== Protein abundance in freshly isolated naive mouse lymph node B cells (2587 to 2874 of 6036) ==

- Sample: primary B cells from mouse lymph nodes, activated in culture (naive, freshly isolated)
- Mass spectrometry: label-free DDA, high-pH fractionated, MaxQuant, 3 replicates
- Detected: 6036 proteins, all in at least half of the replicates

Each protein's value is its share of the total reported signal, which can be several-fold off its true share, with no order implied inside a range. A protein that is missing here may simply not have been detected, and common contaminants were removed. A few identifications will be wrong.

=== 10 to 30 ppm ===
Aaas (Aladin); Aatf (Protein AATF); Abcb10 (ATP-binding cassette sub-family B member 10, mitochondrial); Abcf3 (ATP-binding cassette sub-family F member 3); Abhd17b (Alpha/beta hydrolase domain-containing protein 17B); Acta1 (Actin, alpha skeletal muscle); Actr10 (Actin-related protein 10); Actr1b (Beta-centractin); Adi1 (Acireductone dioxygenase); Akap8l (A-kinase anchor protein 8-like); Aldoc (Fructose-bisphosphate aldolase C); Alg2 (Alpha-1,3/1,6-mannosyltransferase ALG2); Anapc1 (Anaphase-promoting complex subunit 1); Ankle2 (Ankyrin repeat and LEM domain-containing protein 2); Arid2 (AT-rich interactive domain-containing protein 2); Arid4a (AT-rich interactive domain-containing protein 4A); Asap1 (Arf-GAP with SH3 domain, ANK repeat and PH domain-containing protein 1); Atad1 (Outer mitochondrial transmembrane helix translocase); Atf7ip (Activating transcription factor 7-interacting protein 1); Atp1b3 (Sodium/potassium-transporting ATPase subunit beta-3); Atp5if1 (ATPase inhibitor, mitochondrial); Atp6v0a1 (V-type proton ATPase 116 kDa subunit a 1); Aup1 (Lipid droplet-regulating VLDL assembly factor AUP1); Bach2 (Transcription regulator protein BACH2).
Bcl11a (BCL11 transcription factor A); Bcl7b (B-cell CLL/lymphoma 7 protein family member B); Bphl (Serine hydrolase BPHL); Brox (BRO1 domain-containing protein BROX); Brpf1 (Peregrin); Bud23 (18S rRNA (guanine-N(7))-methyltransferase); Cab39l (Calcium-binding protein 39-like); Camk1d (Calcium/calmodulin-dependent protein kinase type 1D); Capn2 (Calpain-2 catalytic subunit); Carm1 (Histone-arginine methyltransferase CARM1); Cbr4 (3-oxoacyl-[acyl-carrier-protein] reductase); Ccdc124 (Coiled-coil domain-containing protein 124); Ccdc134 (Coiled-coil domain-containing protein 134); Ccdc158 (Coiled-coil domain-containing protein 158); Ccdc9 (Coiled-coil domain-containing protein 9); Ccnt1 (Cyclin-T1); Cd55 (Complement decay-accelerating factor, GPI-anchored); Cd84 (SLAM family member 5); Cdk2 (Cyclin-dependent kinase 2); Cdk5 (Cyclin-dependent kinase 5); Cdk5rap3 (CDK5 regulatory subunit-associated protein 3); Cdt1 (DNA replication factor Cdt1); Cep120 (Centrosomal protein of 120 kDa); Champ1 (Chromosome alignment-maintaining phosphoprotein 1).
Chd1 (Chromodomain-helicase-DNA-binding protein 1); Chd3 (Chromodomain helicase DNA binding protein 3); Chlsn (Cholesin); Chuk (Inhibitor of nuclear factor kappa-B kinase subunit alpha); Cisd3 (CDGSH iron-sulfur domain-containing protein 3, mitochondrial); Clip1 (CAP-Gly domain-containing linker protein 1); Clns1a (Methylosome subunit pICln); Clptm1 (Putative lipid scramblase CLPTM1); Cnot3 (CCR4-NOT transcription complex subunit 3); Coasy (Bifunctional coenzyme A synthase); Cog3 (Conserved oligomeric Golgi complex subunit 3); Cops7a (COP9 signalosome complex subunit 7a); Cr1l (Complement component receptor 1-like protein); Cst3 (Cystatin-C); Ctps1 (CTP synthase 1); Cwc27 (Spliceosome-associated protein CWC27 homolog); Cytip (Cytohesin-interacting protein); Dcaf13 (DDB1- and CUL4-associated factor 13); Dcaf7 (DDB1- and CUL4-associated factor 7); Dcxr (L-xylulose reductase); Ddx3y (ATP-dependent RNA helicase DDX3Y); Ddx55 (ATP-dependent RNA helicase DDX55); Ddx56 (Probable ATP-dependent RNA helicase DDX56); Dmxl1 (DmX-like protein 1).
Dnajc3 (DnaJ homolog subfamily C member 3); Dnttip1 (Deoxynucleotidyltransferase terminal-interacting protein 1); Dok1 (Docking protein 1); Dtymk (Thymidylate kinase); Dusp3 (Dual specificity protein phosphatase 3); Edc3 (Enhancer of mRNA-decapping protein 3); Eif2b1 (Translation initiation factor eIF2B subunit alpha); Eif2b3 (Translation initiation factor eIF2B subunit gamma); Elf2 (ETS-related transcription factor Elf-2); Elmo2 (Engulfment and cell motility protein 2); Eloa (Elongin-A); Emc8 (ER membrane protein complex subunit 8); Ensa (Alpha-endosulfine); Ep300 (Histone acetyltransferase p300); Epn1 (Epsin-1); Eral1 (GTPase Era, mitochondrial); Ercc4 (DNA repair endonuclease XPF); Ets1 (Protein C-ets-1); Evi2b (Protein EVI2B); Exoc7 (Exocyst complex component 7); Fabp5 (Fatty acid-binding protein 5); Fech (Ferrochelatase, mitochondrial); Fhl3 (Four and a half LIM domains protein 3); Fmr1 (Fragile X messenger ribonucleoprotein 1).
Fn1 (Fibronectin); Gabarapl2 (Gamma-aminobutyric acid receptor-associated protein-like 2); Gbp2 (Guanylate-binding protein 2); Gclc (Glutamate--cysteine ligase catalytic subunit); Gdpgp1 (GDP-D-glucose phosphorylase 1); Gemin5 (Gem-associated protein 5); Gga1 (ADP-ribosylation factor-binding protein GGA1); Gmpr2 (GMP reductase 2); Gne (Bifunctional UDP-N-acetylglucosamine 2-epimerase/N-acetylmannosamine kinase); Gnpnat1 (Glucosamine 6-phosphate N-acetyltransferase); Golgb1 (Golgin B1); Gtf3c2 (General transcription factor 3C polypeptide 2); Hectd3 (E3 ubiquitin-protein ligase HECTD3); Hexa (Beta-hexosaminidase subunit alpha); Hibadh (3-hydroxyisobutyrate dehydrogenase, mitochondrial); Hspa4l (Heat shock 70 kDa protein 4L); Hus1 (Checkpoint protein HUS1); Ilvbl (2-hydroxyacyl-CoA lyase 2); Inpp5f (Phosphatidylinositide phosphatase SAC2); Ints11 (Integrator complex subunit 11); Ints5 (Integrator complex subunit 5); Ints6 (Integrator complex subunit 6); Irf2bpl (Probable E3 ubiquitin-protein ligase IRF2BPL); Irf9 (Interferon regulatory factor 9).
Isg20 (Interferon-stimulated gene 20 kDa protein); Itch (E3 ubiquitin-protein ligase Itchy); Jade2 (E3 ubiquitin-protein ligase Jade-2); Khnyn (Protein KHNYN); Kpna1 (Importin subunit alpha-5); Kpna3 (Importin subunit alpha-4); Ktn1 (Kinectin); Lancl2 (LanC-like protein 2); Leng8 (Leukocyte receptor cluster member 8 homolog); Leo1 (RNA polymerase-associated protein LEO1); Lipe (Hormone-sensitive lipase); Lman1 (Protein ERGIC-53); Lnpk (Endoplasmic reticulum junction formation protein lunapark); Lsm3 (U6 snRNA-associated Sm-like protein LSm3); Map2k3 (Dual specificity mitogen-activated protein kinase kinase 3); Mapk15 (Mitogen-activated protein kinase 15); Mau2 (MAU2 chromatid cohesion factor homolog); Mboat7 (Membrane-bound acylglycerophosphatidylinositol O-acyltransferase MBOAT7); Metap1 (Methionine aminopeptidase 1); Mios (GATOR2 complex protein MIOS); Mmtag2 (Multiple myeloma tumor-associated protein 2 homolog); Mob2 (MOB kinase activator 2); Mrps30 (Large ribosomal subunit protein mL65); Msi2 (RNA-binding protein Musashi homolog 2).
Mtr (Methionine synthase); Mtss1 (Protein MTSS 1); N4bp2 (NEDD4-binding protein 2-like 2); Nck1 (SH2/SH3 adapter protein Nck1); Ndufa2 (NADH dehydrogenase [ubiquinone] 1 alpha subcomplex subunit 2); Neil1 (Endonuclease 8-like 1); Nelfe (Negative elongation factor E); Nemf (Ribosome quality control complex subunit NEMF); Nfkbib (NF-kappa-B inhibitor beta); Ngly1 (Peptide-N(4)-(N-acetyl-beta-glucosaminyl)asparagine amidase); Nle1 (Notchless protein homolog 1); Nln (Neurolysin, mitochondrial); Nomo1 (BOS complex subunit NOMO1); Npc2 (NPC intracellular cholesterol transporter 2); Nsmce3 (Non-structural maintenance of chromosomes element 3 homolog); Nt5c3b (7-methylguanosine phosphate-specific 5'-nucleotidase); Ntan1 (Protein N-terminal asparagine amidohydrolase); Nubp2 (Cytosolic Fe-S cluster assembly factor NUBP2); Nudt3 (Diphosphoinositol polyphosphate phosphohydrolase 1); Nup58 (Nucleoporin p58/p45); Ostc (Oligosaccharyltransferase complex subunit OSTC); Otud4 (OTU domain-containing protein 4); P01654 (Ig kappa chain V-III region PC 2880/PC 1229); Pacsin1 (Protein kinase C and casein kinase substrate in neurons protein 1).
Pcbd2 (Pterin-4-alpha-carbinolamine dehydratase 2); Pcyt2 (Ethanolamine-phosphate cytidylyltransferase); Pde2a (cGMP-dependent 3',5'-cyclic phosphodiesterase); Pdhx (Pyruvate dehydrogenase protein X component, mitochondrial); Pdpr (Pyruvate dehydrogenase phosphatase regulatory subunit, mitochondrial); Pfdn4 (Prefoldin subunit 4); Phf8 (Histone lysine demethylase PHF8); Pigt (GPI-anchor transamidase component PIGT); Polr1a (DNA-directed RNA polymerase I subunit RPA1); Polr2h (DNA-directed RNA polymerases I, II, and III subunit RPABC3); Pop1 (Processing of precursor 1, ribonuclease P/MRP family, (S. cerevisiae)); Pou2f2 (POU domain, class 2, transcription factor 2); Ppan (Suppressor of SWI4 1 homolog); Ppat (Amidophosphoribosyltransferase); Ppcs (Phosphopantothenate--cysteine ligase); Ppil3 (Peptidyl-prolyl cis-trans isomerase-like 3); Ppp1cc (Serine/threonine-protein phosphatase PP1-gamma catalytic subunit); Ppp1r10 (Serine/threonine-protein phosphatase 1 regulatory subunit 10); Prkaca (cAMP-dependent protein kinase catalytic subunit alpha); Prkrip1 (PRKR-interacting protein 1); Prr14 (Proline-rich protein 14); Psap (Prosaposin); Psmd10 (26S proteasome non-ATPase regulatory subunit 10); Pwp1 (Periodic tryptophan protein 1 homolog).
Q6PIU9 (Uncharacterized protein FLJ45252 homolog); Q80X32 (UPF0461 protein C5orf24 homolog); Q8K039 (Uncharacterized protein KIAA1143 homolog); Rab11fip1 (Rab11 family-interacting protein 1); Rab2b (Ras-related protein Rab-2B); Rab39a (Ras-related protein Rab-39A); Rab43 (Ras-related protein Rab-43); Rala (Ras-related protein Ral-A); Rap1a (Ras-related protein Rap-1A); Rapgef6 (Rap guanine nucleotide exchange factor (GEF) 6); Rbck1 (RanBP-type and C3HC4-type zinc finger-containing protein 1); Rbm5 (RNA-binding protein 5); Rcl1 (RNA 3'-terminal phosphate cyclase-like protein); Rcor1 (REST corepressor 1); Recql (ATP-dependent DNA helicase Q1); Rgs19 (Regulator of G-protein signaling 19); Rheb (GTP-binding protein Rheb); Rmc1 (Regulator of MON1-CCZ1 complex); Rnaseh2a (Ribonuclease H2 subunit A); Rnaseh2b (Ribonuclease H2 subunit B); Rock2 (Rho-associated protein kinase 2); Rpap3 (RNA polymerase II-associated protein 3); Rps29 (Small ribosomal subunit protein uS14); Rps6ka4 (Ribosomal protein S6 kinase alpha-4).
Rrm1 (Ribonucleoside-diphosphate reductase large subunit); Rtn4 (Reticulon-4); S100a11 (Protein S100-A11); S100a13 (Protein S100-A13); Sacs (Sacsin); Sap130 (Histone deacetylase complex subunit SAP130); Sar1a (Small COPII coat GTPase SAR1A); Satb1 (DNA-binding protein SATB1); Scyl2 (SCY1-like protein 2); Sec63 (Translocation protein SEC63 homolog); Selenot (Thioredoxin reductase-like selenoprotein T); Sell (L-selectin); Setd2 (Histone-lysine N-methyltransferase SETD2); Setx (Probable helicase senataxin); Slc12a6 (Solute carrier family 12 member 6); Slc15a4 (Solute carrier family 15 member 4); Slc25a13 (Electrogenic aspartate/glutamate antiporter SLC25A13, mitochondrial); Slc39a7 (Zinc transporter SLC39A7); Slk (STE20-like serine/threonine-protein kinase); Snf8 (Vacuolar-sorting protein SNF8); Snx17 (Sorting nexin-17); Snx8 (Sorting nexin-8); Spryd4 (SPRY domain-containing protein 4); Srcap (Snf2-related CREBBP activator protein).
Srp9 (Signal recognition particle 9 kDa protein); Srpra (Signal recognition particle receptor subunit alpha); Stx4 (Syntaxin-4); Stx5 (Syntaxin-5); Stx8 (Syntaxin-8); Suz12 (Polycomb protein Suz12); Szrd1 (SUZ RNA-binding domain-containing); Tars2 (Threonine--tRNA ligase, mitochondrial); Tax1bp1 (Tax1-binding protein 1 homolog); Thap11 (THAP domain-containing protein 11); Thoc6 (THO complex subunit 6 homolog); Timm13 (Mitochondrial import inner membrane translocase subunit Tim13); Tma16 (Translation machinery-associated protein 16); Tmed5 (Transmembrane emp24 domain-containing protein 5); Tmem33 (Transmembrane protein 33); Tmx4 (Thioredoxin-related transmembrane protein 4); Tp53rkb (EKC/KEOPS complex subunit Tp53rkb); Tprkb (EKC/KEOPS complex subunit Tprkb); Traf2 (TNF receptor-associated factor 2); Trappc5 (Trafficking protein particle complex subunit 5); Trim65 (E3 ubiquitin-protein ligase TRIM65); Trmt10c (tRNA methyltransferase 10 homolog C); Trmt112 (Multifunctional methyltransferase subunit TRM112-like protein); Trmt1l (tRNA (guanine(27)-N(2))-dimethyltransferase).
Trmt5 (tRNA (guanine(37)-N(1))-methyltransferase); Trmt6 (tRNA (adenine(58)-N(1))-methyltransferase non-catalytic subunit TRM6); Tuba1c (Tubulin alpha-1C chain); Txndc12 (Thioredoxin domain-containing protein 12); Ubr1 (E3 ubiquitin-protein ligase UBR1); Ufd1 (Ubiquitin recognition factor in ER-associated degradation protein 1); Unc119b (Protein unc-119 homolog B); Uprt (Uracil phosphoribosyltransferase homolog); Usp10 (Ubiquitin carboxyl-terminal hydrolase 10); Usp19 (Ubiquitin carboxyl-terminal hydrolase 19); Usp48 (Ubiquitin carboxyl-terminal hydrolase 48); Vma22 (Vacuolar ATPase assembly protein VMA22); Vps25 (Vacuolar protein-sorting-associated protein 25); Vps28 (Vacuolar protein sorting-associated protein 28 homolog); Vps4a (Vacuolar protein sorting-associated protein 4A); Vps51 (Vacuolar protein sorting-associated protein 51 homolog); Washc1 (WASH complex subunit 1); Wdr26 (WD repeat-containing protein 26); Wdr70 (WD repeat-containing protein 70); Xrcc1 (DNA repair protein XRCC1); Xrn1 (5'-3' exoribonuclease 1); Yme1l1 (ATP-dependent zinc metalloprotease YME1L1); Zmiz1 (Zinc finger MIZ domain-containing protein 1); Zmym2 (Zinc finger MYM-type protein 2).